Title: ZEAMMB73_Zm00001d016640, Ribonuclease in Zea mays

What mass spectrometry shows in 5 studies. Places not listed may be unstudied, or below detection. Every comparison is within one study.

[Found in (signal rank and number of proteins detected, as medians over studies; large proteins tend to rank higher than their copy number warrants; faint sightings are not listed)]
  root (Zea mays with Herbaspirillum seropedicae): no. 470 of 1000 (1 study)
  root: no. 700 of 1600 (2 studies, 600 to 800)
  leaf: no. 730 of 1500 (1 study)
  embryo: no. 920 of 1700 (1 study)

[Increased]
  PEG osmotic stress vs control in sensitive line, in leaves of popcorn maize seedlings of the osmotic-sensitive inbred line 1877-3: 1.8× (n=3)

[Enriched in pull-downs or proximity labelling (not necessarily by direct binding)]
  BAM1D-TurboID pull-down vs LTI6A-TurboID control pull-down, in streptavidin pull-downs from shoot apices of maize plants treated with biotin: 4× (n=3)
  FEA3-TurboID pull-down vs non-transgenic pull-down, in streptavidin pull-downs from shoot apices of maize plants treated with biotin vs streptavidin pull-downs from shoot apices of maize non-transgenic plants treated with biotin: quantified only in FEA3-Turbo (n=3)
  BAM1D-TurboID pull-down vs non-transgenic pull-down, in streptavidin pull-downs from shoot apices of maize plants treated with biotin vs streptavidin pull-downs from shoot apices of maize non-transgenic plants treated with biotin: quantified only in BAM1D-Turbo (n=3)